# Znf516, Zinc finger protein 516 in Mus musculus [Q7TSH3]

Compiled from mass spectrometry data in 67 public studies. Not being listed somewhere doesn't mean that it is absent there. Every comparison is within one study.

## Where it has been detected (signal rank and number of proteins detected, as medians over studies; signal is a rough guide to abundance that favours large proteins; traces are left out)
- J774A.1 cells (Mus musculus with Mycobacterium smegmatis); #230 of 430 (1 study)
- retinal progenitor cells; #1500 of 4700 (1 study)
- MIN6 cells; #2100 of 8300 (1 study)
- MH22a cells; #2000 of 6300 (1 study)
- muscle stem cells; #2400 of 6900 (1 study)
- somites; #2500 of 7500 (1 study)
- head; #2400 of 5800 (1 study)
- E0771 cells; #2600 of 6000 (1 study)
- anterior presomitic mesoderm; #2900 of 7500 (1 study)
- J774A.1 cells; #2000 of 3200 (2 studies, 250 to 3700)
- posterior presomitic mesoderm; #3100 of 7400 (1 study)
- B16-F10 cells; #3100 of 7400 (1 study)
- ML-1 cells; #3100 of 7100 (1 study)
- retina; #3000 of 6100 (5 studies, 2800 to 5300)
- MEF cells; #2800 of 5100 (1 study)
- tenocytes; #3100 of 6200 (1 study)
- embryonic stem cells; #3100 of 6100 (7 studies, 1900 to 4300)
- embryo head; #3400 of 7400 (1 study)
- Hepa 1-6 cells; #3500 of 7800 (1 study)
- NIH-3T3 cells; #3100 of 5700 (1 study)
- MutuDC cells; #3400 of 6400 (1 study)
- embryo; #3200 of 5700 (1 study)
- hepatoma cells; #4000 of 8600 (1 study)
- mIMCD3 cells; #3300 of 5400 (1 study)
- bone marrow-derived macrophages; #3800 of 7200 (2 studies, 3500 to 4200)
- CGR8 cells; #3600 of 6000 (1 study)
- spermatogonia; #3600 of 5900 (2 studies, 3200 to 4000)
- pancreatic islets; #4300 of 8500 (2 studies, 4100 to 4500)
- embryonic fibroblasts; #3800 of 6700 (4 studies, 2100 to 5700)
- BMA3.1A7 cells; #3500 of 5500 (1 study)
- glomeruli; #4800 of 9700 (1 study)
- blood progenitor cells; #4500 of 8300 (1 study)
- bone marrow inflammatory monocytes; #4100 of 6700 (1 study)
- forearm bone; #4100 of 6400 (1 study)
- kidney; #4300 of 6800 (1 study)
- pluripotent stem cells; #4500 of 7000 (1 study)
- neuroblastoma tumor; #5000 of 8200 (2 studies, 4400 to 5500)
- IMG microglial cells; #5100 of 7300 (1 study)
- kidney glomerulus; #6000 of 8800 (1 study)

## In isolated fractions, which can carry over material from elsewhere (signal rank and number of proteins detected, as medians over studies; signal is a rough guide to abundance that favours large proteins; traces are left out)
- C2C12 cells, nucleus; #1300 of 5800 (1 study)
- embryonic stem cells, chromatin; #1600 of 7900 (1 study)

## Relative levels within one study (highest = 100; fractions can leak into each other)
- fractions of neural stem cells: nucleus 100, whole 28, cytosol 9

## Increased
- mouse embryonic fibroblasts and early iPSC colonies during reprogramming with Yamanaka factors | CYLD-deficient vs wild-type, day 4 of reprogramming | 1.6-fold (n=3)
- mouse embryonic fibroblasts and early iPSC colonies during reprogramming with Yamanaka factors | day 3 vs day 0 of reprogramming, CYLD-deficient | 2-fold (n=3)
- mouse E14Tg2a embryonic stem cells | PD0325901 only (CHIR99021 withdrawn) for 3 days vs 2iL | 1.9-fold (n=3)
- 46C mouse embryonic stem cells | 2i + LIF medium vs serum + LIF medium | 1.9-fold (n=2)
- mouse embryonic stem cell-derived gastruloids | 120 h vs 0 h | 2.9-fold (n=3)
- allograft tumors of mouse melanoma cells grown in C57BL/6 mice | Ndufs4 knockout vs non-targeting control | 1.3-fold (n=4)
- mouse MH22a hepatoma cells | tirapazamine-resistant subline (kept in 5 µM tirapazamine) vs parental line | 1.5-fold (n=3)
- sorted male germ cells from mouse testis | early pachytene vs zygotene spermatocytes | 2.8-fold (n=3)

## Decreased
- membrane fraction of bone marrow cells from INR leukemic mice co-cultured with bone marrow endothelial cells | Compound 27 Elovl1 inhibitor (7 days) vs vehicle | quantified only in 7 d vehicle (n=3)
- mouse E14Tg2a embryonic stem cells | serum/LIF steady state vs 2iL ground state | 2.3-fold (n=3)
- mouse E14Tg2a embryonic stem cells | 2iL to serum/LIF for 3 days vs 2iL | 1.6-fold (n=3)
- mouse E14Tg2a embryonic stem cells | 2iL to serum/LIF for 7 days vs 2iL | 1.9-fold (n=3)
- mouse E14Tg2a embryonic stem cells | CHIR99021 only (PD0325901 withdrawn) for 1 day vs 2iL | 1.6-fold (n=3)
- mouse embryonic stem cell-derived gastruloids | 48 h vs 0 h | 2.1-fold (n=3)
- mouse embryonic stem cell-derived gastruloids | 72 h vs 0 h | 1.9-fold (n=3)
- mouse embryonic stem cell-derived gastruloids | 96 h vs 0 h | quantified only in 0 h (n=3)
- pancreatic islets of female mice | beta-cell Vps41 knockout vs floxed control | 2.5-fold (n=3)
- sorted male germ cells from mouse testis | zygotene vs leptotene spermatocytes | 2.5-fold (n=3)
- sorted male germ cells from mouse testis | early diplotene vs late pachytene spermatocytes | 2-fold (n=3)

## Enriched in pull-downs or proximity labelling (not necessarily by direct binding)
- anti-FLAG pull-downs from mouse embryonic fibroblasts | HDAC1-FLAG pull-down vs control pull-down | quantified only in HDAC1-FLAG (n=4)
- streptavidin pull-downs from mouse embryonic stem cells stably expressing BirA* fusion proteins | BirA*-LSD1 pull-down vs BirA*-NLS, before retinoic acid | 37-fold (n=4)
- streptavidin pull-downs from mouse embryonic stem cells stably expressing BirA* fusion proteins | BirA*-LSD1 pull-down vs BirA*-NLS, retinoic acid for 24 h | 58-fold (n=4)
- streptavidin pull-downs from mouse embryonic stem cells stably expressing BirA* fusion proteins | BirA*-LSD1 pull-down vs BirA*-NLS, retinoic acid for 66 h | 50-fold (n=4)
- anti-FLAG pull-downs from Hdac1/2 double-knockout mouse embryonic stem cells | wild-type HDAC1-Flag pull-down vs no-rescue control pull-down | quantified only in HDAC1 WT (n=4)

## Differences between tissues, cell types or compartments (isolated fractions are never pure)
- mouse neural stem cells | nucleus vs whole cell input | 3.6-fold higher (n=4)
- mouse neural stem cells | nucleus vs cytosol | 11-fold higher (n=4)

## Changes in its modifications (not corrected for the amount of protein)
- S116 phosphorylation (UID50408): mouse IB10 embryonic stem cells | 0.1 Gy X-rays vs unirradiated, 0.5 h after irradiation | 1.6-fold lower (n=6)
- S116 phosphorylation (UID50408): mouse IB10 embryonic stem cells | 1 Gy X-rays vs unirradiated, 0.5 h after irradiation | 1.7-fold lower (n=6)
- S495 phosphorylation (Q7TSH3): isolated pancreatic islets of mice | norepinephrine (30 min) vs untreated | 1.6-fold lower (n=3)
- S845 phosphorylation (Q7TSH3): mouse embryonic stem cells (E14TG2a) differentiated towards epiblast-like cells | 72 h of epiblast-like cell induction vs untreated | 2.8-fold lower (n=4)
- S919 phosphorylation (Q7TSH3): isolated pancreatic islets of mice | norepinephrine (30 min) vs untreated | 1.3-fold higher (n=3)
- T956 phosphorylation (Q7TSH3): mouse embryonic stem cells grown in SILAC medium | etoposide (0.5 µM, 4 h) vs untreated | 2-fold lower (n=2)